## CIAO2A Cytosolic iron-sulfur assembly component 2A, Homo sapiens

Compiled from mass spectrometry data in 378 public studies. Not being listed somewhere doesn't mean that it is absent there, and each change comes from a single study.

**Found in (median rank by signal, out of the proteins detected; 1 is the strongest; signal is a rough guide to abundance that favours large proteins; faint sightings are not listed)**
- HEL cells: #1100 of 5500 (1 study)
- SW1463 cells: #1700 of 8600 (1 study)
- microglia: #1900 of 7200 (1 study)
- primary hepatocytes: #1700 of 5400 (2 studies)
- lymphoma cell lines: #2200 of 9100 (1 study)
- jejunal mucosa: #1900 of 6400 (1 study)
- neutrophils: #1800 of 5000 (1 study)
- SK-MEL-147 cells: #2300 of 8000 (1 study)
- blood: #1500 of 3400 (1 study)
- OPM-2 cells: #2500 of 8100 (1 study)
- SCaBER cells: #2000 of 5400 (1 study)
- THP-1 macrophages: #2100 of 5500 (5 studies, 1100 to 3400)
- hepatocytes: #1900 of 4300 (2 studies, 1800 to 1900)
- RPMI-8226 cells: #2200 of 6200 (2 studies, 1700 to 2800)
- monocyte-derived macrophages: #2000 of 5000 (6 studies, 1500 to 2500)
- iPSC-derived microglia: #2400 of 6500 (3 studies, 1400 to 4200)
- macrophages: #1800 of 3600 (2 studies, 1700 to 1900)
- prostate cancer cells: #3000 of 9600 (1 study)
- liver: #2100 of 4900 (10 studies, middle half 2000 to 3100)
- intestinal organoid monolayers (Homo sapiens with microbial community): #2400 of 6300 (1 study)
- A431 cells: #2700 of 7900 (3 studies, 2200 to 3600)
- blood neutrophils: #2000 of 4000 (6 studies, 1000 to 3100)
- K562 cells: #2400 of 6200 (15 studies, middle half 2000 to 2900)
- 2-cell embryo: #2400 of 6100 (1 study)
- chronic lymphocytic leukemia cells: #2000 of 4000 (2 studies, 2000 to 2100)
- VL-17A cells: #2500 of 6100 (1 study)
- monocytes: #1900 of 3400 (1 study)
- telencephalic organoids: #2500 of 5900 (1 study)
- T cells: #2400 of 5400 (1 study)
- BT-474 cells: #2900 of 8000 (2 studies, 2800 to 3000)
- IMR-90 cells: #2800 of 7500 (1 study)
- bone marrow plasma cells: #2200 of 4400 (2 studies, 1300 to 3100)
- H441 cells: #2900 of 7700 (2 studies, 2400 to 3300)
- cerebral organoids: #2700 of 6800 (2 studies, 2700 to 2800)
- KM12SM cells: #2700 of 6700 (1 study)
- mature monocyte-derived dendritic cells (Homo sapiens with human herpesvirus 2): #2100 of 3800 (1 study)
- hepatocyte spheroids: #1900 of 3200 (1 study)
- choroid plexus organoids: #2700 of 6300 (1 study)
- MCF-7 cells: #2800 of 7200 (13 studies, middle half 2700 to 3900)
- MM.1S cells: #2600 of 5900 (7 studies, 1900 to 5200)
- THP-1 cells: #2700 of 6100 (8 studies, middle half 2100 to 3000)
- HMy2.C1R cells: #3100 of 7700 (1 study)
- HAP1 cells: #2900 of 7000 (8 studies, middle half 2900 to 3400)
- DLD-1 cells: #3300 of 8900 (3 studies, 3300 to 4100)
- peripheral blood mononuclear cells: #2700 of 5900 (2 studies, 2500 to 2800)
- AMO-1 cells: #2500 of 5300 (1 study)
- SUM159PT cells: #2700 of 6000 (2 studies, 2600 to 2800)
- patient-derived tumoroids: #2900 of 6600 (1 study)
- A549 cells: #3000 of 7300 (15 studies, middle half 2600 to 3500)
- iPSC-derived dopaminergic neurons: #3300 of 8800 (1 study)
- MelJuSo cells: #2900 of 6700 (1 study)
- MEG-01 cells: #3100 of 7300 (2 studies, 2600 to 3600)
- leukemic stem/progenitor cells: #3200 of 7800 (1 study)
- LP-1 cells: #3300 of 8100 (1 study)
- SK-N-BE(2) cells: #3200 of 7600 (1 study)
- LS174T cells: #2800 of 6000 (1 study)
- embryonic stem cells: #3100 of 7200 (1 study)
- SW480 cells: #3300 of 7900 (5 studies, 2300 to 4400)
- PANC-1 cells: #3100 of 7200 (2 studies, 2900 to 3300)
- 22Rv1 cells: #2900 of 6300 (4 studies, 2000 to 4500)
- KM12C cells: #3000 of 6800 (1 study)
- CD8+ CAR-T cells: #3000 of 6400 (1 study)
- ME-1 cells: #2800 of 5800 (1 study)
- HCT-15 cells: #2900 of 5900 (2 studies, 2400 to 3400)
- umbilical vein endothelial cells: #3000 of 6500 (1 study)
- SK-MEL-2 cells: #3100 of 6600 (1 study)
- colon goblet cells: #3200 of 6800 (1 study)
- OE19 cells: #2200 of 3200 (1 study)
- kidney: #2600 of 4500 (1 study)
- breast tumor: #2600 of 4500 (2 studies, 2500 to 2700)
- HT-29 cells: #3700 of 9100 (3 studies, 3100 to 4800)
- LS180 cells: #4100 of 11000 (1 study)
- A549 cells (Homo sapiens with Influenza A virus): #3300 of 7300 (2 studies, 3200 to 3400)
- Merkel cell carcinoma xenograft tumor (Homo sapiens with Mus musculus): #4000 of 11000 (1 study)
- A375 cells: #3200 of 6800 (5 studies, 2200 to 3900)
- colorectal tumor: #3500 of 8000 (2 studies, 2300 to 4800)
- germinal vesicle oocytes: #3000 of 6000 (1 study)
- MV4-11 cells: #3400 of 7400 (3 studies, 3200 to 3400)
- intermediate monocytes: #2500 of 4100 (1 study)
- liver metastasis: #3300 of 7000 (1 study)
- HEK293 Flp-In cells: #3600 of 8400 (1 study)
- U1 cells (Homo sapiens with Human immunodeficiency virus 1): #3200 of 6400 (1 study)
- A2780 cells: #3400 of 7300 (3 studies, 3100 to 3900)
- Calu-3 cells (Homo sapiens with Severe acute respiratory syndrome coronavirus 2): #3400 of 7500 (2 studies, 2800 to 4100)
- NCI-H1975 cells: #3500 of 7900 (1 study)
- U-937 cells: #3100 of 6100 (4 studies, 1200 to 3500)
- SK-N-BE(2)-C cells: #2700 of 4700 (1 study)
- Calu-3 cells: #3400 of 7400 (2 studies, 2600 to 4300)
- NT2-D1 cells: #2800 of 4800 (1 study)
- VCaP cells: #3200 of 6300 (2 studies, 1700 to 4600)
- monocyte-derived mature dendritic cells: #2500 of 3800 (1 study)
- NCI-H292 cells: #3100 of 6000 (1 study)
- NCI-H660 cells: #3900 of 9500 (1 study)
- induced pluripotent stem cells: #3600 of 7800 (8 studies, middle half 3300 to 4300)
- monocyte-derived mature dendritic cells (Homo sapiens with Human alphaherpesvirus 2): #2500 of 3900 (1 study)
- MOLM-13 cells: #3500 of 7600 (2 studies, 3100 to 4000)
- NB4 cells: #2500 of 3800 (1 study)
- cholangiocytes: #3500 of 7500 (1 study)
- mobilized peripheral blood CD34+ cells: #3700 of 8300 (1 study)
- lung tumor: #3400 of 6800 (2 studies, 2900 to 3800)
- exocrine pancreas: #3400 of 6700 (1 study)
- KM12L4a cells: #3100 of 5600 (1 study)
- HL-60 cells: #3200 of 5700 (3 studies, 3100 to 3200)
- keratinocytes: #2900 of 4900 (1 study)
- pluripotent stem cells: #3200 of 5600 (1 study)
- Jurkat cells: #3600 of 7500 (7 studies, 2700 to 5300)
- monocyte-derived mature dendritic cells (Homo sapiens with Human alphaherpesvirus 1): #2600 of 3900 (1 study)
- iPSC-derived macrophages: #3100 of 5300 (3 studies, 1200 to 3900)
- sperm: #3000 of 5000 (3 studies, 1300 to 4500)
- PSN1 cells: #4000 of 8900 (1 study)
- U2OS cells: #3700 of 7500 (8 studies, middle half 3400 to 4000)
- HepG2 cells: #3700 of 7700 (13 studies, middle half 3000 to 4700)
- MFM223 and MDA-MB-231 cells: #3600 of 6900 (1 study)
- BLM cells: #3800 of 7700 (1 study)
- MIA PaCa-2 cells: #3800 of 7700 (2 studies, 3300 to 4200)
- mature monocyte-derived dendritic cells (Homo sapiens with human herpesvirus 1): #2600 of 3800 (1 study)
- colon cancer cells: #3400 of 6100 (1 study)
- AML cells: #3200 of 5700 (3 studies, 2800 to 3900)
- brain endothelial cells: #4000 of 8500 (1 study)
- PLB-985 cells: #3400 of 5900 (1 study)
- A549 cells (Homo sapiens with Influenza B virus): #3200 of 5300 (1 study)
- jejunal enteroids: #3600 of 6700 (1 study)
- LPS141 cells: #3600 of 6600 (1 study)
- tonsil: #3100 of 5000 (1 study)
- CaOV3 cells: #3100 of 5000 (1 study)
- Ramos cells: #3000 of 4500 (3 studies, 2700 to 3400)
- aortic endothelial cells: #4100 of 8600 (1 study)
- CD4+ T cells: #3900 of 7700 (2 studies, 3200 to 4600)
- MDA-MB-468 cells: #4700 of 11000 (1 study)
- BT-20 cells: #4000 of 8100 (1 study)
- ovarian tumor: #4200 of 8900 (1 study)
- SKM-1 cells: #3500 of 6000 (1 study)
- OCI-AML2 cells: #3000 of 4400 (1 study)
- colorectal adenoma: #3200 of 5200 (2 studies, 3000 to 3500)
- T-ALL cells: #3900 of 7500 (1 study)
- Flp-In 293 cells: #4000 of 7700 (1 study)
- PL-21 cells: #3500 of 5700 (1 study)
- kidney endothelial cells: #4200 of 8500 (1 study)
- lung endothelial cells: #4200 of 8500 (1 study)
- articular chondrocytes: #3900 of 7200 (1 study)
- medulloblastoma: #4200 of 8200 (1 study)
- blood outgrowth endothelial cells: #4200 of 8300 (1 study)
- medulloblastoma tumor: #4200 of 8300 (1 study)
- T47D cells: #3600 of 5900 (1 study)
- KMS-34 cells: #3200 of 4700 (1 study)
- HaCaT cells: #4400 of 9000 (2 studies, 3900 to 5000)
- LS1034 cells: #4200 of 7900 (1 study)
- DU145 cells: #3700 of 6200 (2 studies, 3300 to 4100)
- endothelial colony forming cells: #4300 of 8300 (1 study)
- liver endothelial cells: #4300 of 8400 (1 study)
- skin: #3200 of 4700 (1 study)
- HUVEC: #4500 of 8900 (2 studies, 4400 to 4500)
- HEK293 cells: #4000 of 7300 (17 studies, middle half 3900 to 4800)
- HT-1080 cells: #3900 of 6600 (2 studies, 3200 to 4500)
- HCT116 cells: #3800 of 6300 (13 studies, middle half 3200 to 4600)
- RS4;11 cells: #3600 of 5800 (1 study)
- double-positive cells: #3600 of 5800 (1 study)
- prostate cancer organoids: #4000 of 7100 (1 study)
- ES-2 cells: #3300 of 4800 (1 study)
- NIH:OVCAR-3 cells: #3400 of 4900 (1 study)
- NCI-H2030 cells: #3800 of 6200 (1 study)
- OVCAR-3 cells: #4500 of 8700 (2 studies, 4000 to 5000)
- pancreatic islets: #4000 of 6900 (1 study)
- A549-ACE2 cells: #3600 of 5700 (1 study)
- KM12 cells: #4000 of 6700 (1 study)
- UM-UC-3 cells: #3500 of 5200 (1 study)
- 1321N1 cells: #5100 of 11000 (1 study)
- HEK293T cells: #4100 of 7200 (9 studies, middle half 3300 to 4800)
- A549 cells (Homo sapiens with Severe acute respiratory syndrome coronavirus 2): #3800 of 6000 (2 studies, 2500 to 5000)
- MDA-MB-231 cells: #3900 of 6400 (7 studies, 2000 to 4600)
- colon: #3600 of 5600 (2 studies, 3000 to 4300)
- pleura: #3600 of 5500 (1 study)
- breast: #4200 of 7300 (1 study)
- skin organoid epidermis: #4100 of 7100 (1 study)
- exocrine pancreas parenchyma: #3800 of 5900 (1 study)
- A549 cells (Homo sapiens with Human adenovirus C serotype 5): #3700 of 5600 (1 study)
- T-REx-293 cells: #4700 of 8900 (1 study)
- QBI-293 cells: #4100 of 7000 (1 study)
- ML-2 cells: #3800 of 5800 (1 study)
- GP2d cells: #3900 of 6200 (1 study)
- A549-ACE2 cells (Homo sapiens with Severe acute respiratory syndrome coronavirus 2): #3700 of 5700 (1 study)
- Kasumi-1 cells: #3600 of 5200 (2 studies, 3000 to 4100)
- jejunal enterocytes: #3900 of 6200 (1 study)
- anterior lens capsule: #3700 of 5500 (1 study)
- Ishikawa cells: #4100 of 6800 (1 study)
- Ewing sarcoma cells: #4300 of 7300 (1 study)
- A549-hACE2 cells: #4100 of 6700 (1 study)
- cardiac endothelial cells: #4600 of 8400 (1 study)
- iPSC-derived midbrain progenitor cells: #4100 of 6700 (1 study)
- transplanted colon organoids: #4100 of 6700 (1 study)
- PC-3 cells: #4800 of 9000 (1 study)
- A549-hACE2 cells (Homo sapiens with Severe acute respiratory syndrome coronavirus 2): #4100 of 6700 (1 study)
- cultured cancer cells: #4600 of 8300 (1 study)
- liver spheroids: #3900 of 5900 (1 study)
- Hs 578T cells: #3800 of 5500 (1 study)
- TEX cells: #4200 of 6800 (1 study)
- A549-ACE2 cells (Homo sapiens with Severe acute respiratory syndrome-related coronavirus): #3800 of 5700 (1 study)
- LX-2 cells: #4400 of 7300 (2 studies, 3700 to 5000)
- Caco-2 cells: #4400 of 7400 (1 study)
- Caco-2 cells (Homo sapiens with Severe acute respiratory syndrome coronavirus 2): #4400 of 7400 (1 study)
- EBC-1 cells: #4300 of 7100 (1 study)
- JHOC-5 cells: #4300 of 6900 (2 studies, 3200 to 5400)
- U-87 MG cells: #4600 of 7900 (2 studies, 4400 to 4800)
- SW620 cells: #4300 of 6800 (3 studies, 3700 to 4300)
- SIG-M5 cells: #4000 of 5800 (1 study)
- neurons: #4000 of 5800 (1 study)
- AC16 cells: #4200 of 6500 (2 studies)
- WM239A cells: #4400 of 7100 (1 study)
- neural progenitor cells: #4500 of 7300 (3 studies, 2800 to 4600)
- colon organoids: #4500 of 7500 (1 study)
- iPSC-derived cardiomyocytes: #4800 of 8500 (2 studies, 3900 to 5800)
- PEO1 cells: #4200 of 6300 (1 study)
- Mono-Mac-6 cells: #4100 of 6000 (1 study)
- placenta barrier model: #4500 of 7000 (1 study)
- OECM-1 cells: #4400 of 6700 (1 study)
- COR-L24 cells: #4900 of 8500 (1 study)
- SH-SY5Y cells: #4800 of 8000 (6 studies, 3300 to 5600)
- melanoma cells: #4200 of 6100 (2 studies, 3400 to 5000)
- BE(2)-C cells: #4700 of 7400 (1 study)
- induced neurons: #5000 of 8700 (2 studies, 4100 to 6000)
- trophectoderm-like cells: #5000 of 8600 (1 study)
- giant cell tumor of bone cells: #4600 of 7000 (1 study)
- SEM cells: #4900 of 8100 (1 study)
- LNCaP cells: #4400 of 6600 (3 studies, 3100 to 4600)
- fibroblasts: #4800 of 7600 (1 study)
- NCI-H1568 cells: #4600 of 7200 (1 study)
- SaOS-2 cells: #4600 of 7000 (1 study)
- cervical squamous cell carcinoma cells: #4400 of 6300 (1 study)
- MCF10A cells: #4800 of 7400 (3 studies, 4600 to 4900)
- EA.hy926 cells: #4900 of 7900 (2 studies, 4200 to 5700)
- MD55A3 cells: #4900 of 7700 (1 study)
- SU.86.86 cells: #5000 of 7900 (1 study)
- iPSC-derived neurons: #4900 of 7600 (2 studies, 4700 to 5100)
- lung: #5600 of 9800 (2 studies, 5400 to 5900)
- glioma stem cells: #5300 of 8500 (2 studies, 4900 to 5600)
- SNU-C5 cells (Homo sapiens with Escherichia coli): #5500 of 9100 (1 study)
- TT cells: #5200 of 8100 (1 study)
- foreskin fibroblasts: #5000 of 7200 (1 study)
- osteosarcoma cells: #4900 of 7100 (1 study)
- SNU-C5 cells: #5200 of 8000 (1 study)
- Flp-In T-REx 293 cells: #5500 of 8300 (1 study)
- mammary xenograft tumor (Homo sapiens with Mus musculus): #5500 of 8100 (1 study)
- NCI-H929 cells: #5700 of 8500 (1 study)
- JJN-3 cells: #5900 of 8400 (1 study)
- SK-MEL-28 cells: #7000 of 11000 (1 study)

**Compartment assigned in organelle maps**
- cytosol: HEK293 cells

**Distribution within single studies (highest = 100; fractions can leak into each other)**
- ME-1 cells 100, HL-60 cells 78, SKM-1 cells 65, PLB-985 cells 62, down to NB4 cells 19
- HuH-1 cells 100, PLC/PRF/5 cells 88, HepG2 cells 72, SNU-387 cells 66, down to HLF cells 28
- K562 cells 100, SK-MEL-147 cells 65, SK-MEL-2 cells 56, MCF7 cells 51, down to BLM cells 26
- NCI-H1437 cells culture medium 100, NCI-H1975 cells culture medium 49, NCI-H23 cells culture medium 41

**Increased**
- adrenocortical tumour vs normal adrenal tissue — adrenal gland tissue from children — 1.7× (n=32)
- FBL knockdown vs scrambled control, 48 h — cultured human cells — 1.4× (n=3)
- FBL knockdown vs scrambled control, 96 h — cultured human cells — 1.5× (n=3)
- rosiglitazone vs solvent control — adipocytes differentiated in culture from stromal vascular fraction cells of human subcutaneous adipose tissue — 1.7× (n=7)
- BRG1 knockout after 8 months vs early time point — human HCT116 colorectal cancer cells — 1.4× (n=2)
- ATG12 knockout vs wild type — day-12 induced neurons derived from human H9 embryonic stem cells — 1.3× (n=4)
- iPSC 201B7 vs parental dermal fibroblasts — human induced pluripotent stem cells 201B7 vs human dermal fibroblasts HDF1388 in culture — 4.8× (n=3)
- day 21 of differentiation vs day 0 iPSCs — human Ff-I01 iPSCs differentiated into hepatocyte-like cells in 2D culture — 1.6× (n=3)
- cisplatin-resistant vs cisplatin-sensitive — human MDA-MB-231 triple-negative breast cancer cells — 1.6× (n=3)
- radioresistant vs parental (radiosensitive) — human MDA-MB-231 triple-negative breast cancer cells — 1.6× (n=3)
- BCL2 inhibitor (72 h) vs DMSO — human high-grade serous ovarian cancer cells — 1.6× (n=3)
- RMC-7977 (168 h) vs DMSO — human PANC-1 pancreatic cancer cells — 1.6× (n=3)
- day 8 vs day 0 of neuronal induction, 3D culture — human ReNcell neural stem cells differentiated into neurons — 1.3× (n=2)
- rosiglitazone vs DMSO (8 days) — in vitro differentiated human SGBS adipocytes — 1.7× (n=3)
- 10 µM TBBPA vs DMSO (8 days) — in vitro differentiated human SGBS adipocytes — 1.7× (n=4)
- 10 µM TBBPS vs DMSO (8 days) — in vitro differentiated human SGBS adipocytes — 1.8× (n=4)
- 10 µM TCBPA vs DMSO (8 days) — in vitro differentiated human SGBS adipocytes — 1.8× (n=4)
- 10 µM TCBPS vs DMSO (8 days) — in vitro differentiated human SGBS adipocytes — 1.6× (n=4)

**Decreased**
- BRAF-inhibitor-resistant A375R vs parental A375, both DMSO-treated — BRAF-inhibitor-resistant human A375R melanoma cells selected with PLX4032 vs human A375 melanoma cells — 1.7× (n=4)
- Crohn's disease affected area vs control — ascending colon biopsies from pediatric patients — 3.3× (n=32)
- osteogenic induction for 14 days vs growth medium (day 0), control shRNA cells — human ASC/TERT1 adipose-derived mesenchymal stem cells carrying a control shRNA vector — 1.5× (n=3)
- cortical organoids (IDMA medium) vs undifferentiated iPSCs — 10-week cortical organoids differentiated from human induced pluripotent stem cells vs human induced pluripotent stem cells (UCLiOO017-A-1 line) — quantified only in iPSC (n=3)
- doxycycline-induced EWSR1-FLI1 knockdown vs untreated — human EW-22 Ewing sarcoma cells with doxycycline-inducible EWSR1-FLI1 shRNA — 1.6× (n=3)
- 5 µM FRB44 vs untreated — patient-derived GNS166 glioma stem cells cultured as adherent neural stem cell cultures — 1.7× (n=4)
- 5 µM FRB56 vs untreated — patient-derived GNS166 glioma stem cells cultured as adherent neural stem cell cultures — 1.7× (n=4)
- venetoclax-azacitidine resistant subline vs parental — human HL-60 acute myeloid leukemia cells — 2× (n=4)
- day 7 of neuronal induction vs undifferentiated iPSCs — human iPSC-derived cells carrying doxycycline-inducible NGN2, cultured feeder-free — 1.6× (n=3)
- day 14 of neuronal induction vs undifferentiated iPSCs — human iPSC-derived cells carrying doxycycline-inducible NGN2, cultured feeder-free — 1.6× (n=3)
- day 60 vs day 5 of maturation, cTnC D65A mutant — human iPSC-derived cardiomyocytes — 2.5× (n=3)
- iPSC-derived endothelial cells (day 21) vs undifferentiated iPSCs — human iPSC-derived endothelial cells vs human induced pluripotent stem cells — 2.1× (n=3)
- day 7 of differentiation vs day 0 iPSCs — human Ff-I01 iPSCs differentiated into hepatocyte-like cells in 2D culture — 1.3× (n=3)
- day 9 of differentiation vs day 0 iPSCs — human Ff-I01 iPSCs differentiated into hepatocyte-like cells in 2D culture — 1.8× (n=3)
- day 11 of differentiation vs day 0 iPSCs — human Ff-I01 iPSCs differentiated into hepatocyte-like cells in 2D culture — 1.6× (n=3)
- day 13 of differentiation vs day 0 iPSCs — human Ff-I01 iPSCs differentiated into hepatocyte-like cells in 2D culture — 1.6× (n=3)
- day 15 of differentiation vs day 0, wild type — human LUHMES cells differentiated towards neurons in culture — 2.3× (n=3)
- FT671 vs DMSO, undifferentiated — human SH-SY5Y neuroblastoma cells — 1.9× (n=3)
- TA shRNA knockdown vs no knockdown, both with doxycycline for 9 days — human WaGa Merkel cell carcinoma cells — 3.3× (n=3)

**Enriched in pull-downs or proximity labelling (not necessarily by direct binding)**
- FLAG-AK2 pull-down vs empty vector pull-down, both SDA crosslinked in cells — anti-FLAG pull-downs from human 293 cells transfected with FLAG-AK2 vs anti-FLAG pull-downs from human 293 cells transfected with empty vector — 2.3× (n=3)
- FLAG-USP19 pull-down vs FLAG-MXRA8 pull-down — anti-FLAG pull-downs from human HEK293T cells — 2.3× (n=4)
- StcE E447D pull-down vs unenriched lysate — StcE E447D mucin pull-downs from human K562 leukemia cell lysate vs human K562 leukemia cell lysate — 8.8× (n=3)

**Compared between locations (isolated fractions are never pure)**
- late vs early endosomes, infected without amphotericin B — Homo sapiens A549 cells — 2.8× higher (n=3)
- nucleus vs cytosol, resting cells — Homo sapiens CD4+ T cells — 3.9× lower (n=3)
- membrane/organelle fraction vs cytosol, resting cells — Homo sapiens CD4+ T cells — 3.1× lower (n=3)
- HepG2 cells vs PH5CH hepatocytes — Homo sapiens — 1.5× higher (n=3)
- hiPS cells vs HEK293 cells, both carrying inducible KRAB-dCas9 — Homo sapiens — 2.2× higher (n=3)
- hSYN1::dTomato+ neurons vs SOX2::EGFP+ progenitors at day 40 — Homo sapiens — 2× lower (n=3)